Protein PARALOG OF AIPP2 (PAIPP2), Arabidopsis thaliana [F4KE59]

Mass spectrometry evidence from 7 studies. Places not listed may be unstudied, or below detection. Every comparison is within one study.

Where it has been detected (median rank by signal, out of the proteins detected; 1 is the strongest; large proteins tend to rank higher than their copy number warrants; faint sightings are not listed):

• seedling [no. 2800 of 5300 (2 studies, 2400 to 3200)]

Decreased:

• 150 mM NaCl for 2 days vs untreated, in bes1-D — seedlings of Arabidopsis thaliana bes1-D mutant — 5.7-fold (n=3)

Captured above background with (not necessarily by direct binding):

• GBPL3-TurboID-3HA pull-down vs wild-type control pull-down — streptavidin pull-downs from biotin-treated 7-day-old Arabidopsis thaliana seedlings — quantified only in GBPL3 bait (n=2)
• ACINUSΔRSB-TurboID vs TurboID-YFP control — streptavidin pull-downs from 10-day-old Arabidopsis thaliana seedlings — 5.3-fold (n=3)
• CRWN3-TurboID pull-down vs wild-type control — streptavidin pull-downs from one-week-old Arabidopsis thaliana seedlings — quantified only in CRWN3 bait (n=3)
• histone H2B-TurboID pull-down vs nuclear TurboID-YFP control — biotin-labelled streptavidin pull-downs from transgenic Arabidopsis thaliana seedlings expressing nuclear TurboID-YFP — 5.4-fold (n=3)
• ACINUS ΔRSB-TurboID pull-down vs YFP-TurboID control — streptavidin pull-downs from biotin-treated Arabidopsis thaliana seedlings expressing TurboID fusions — 4.5-fold (n=3)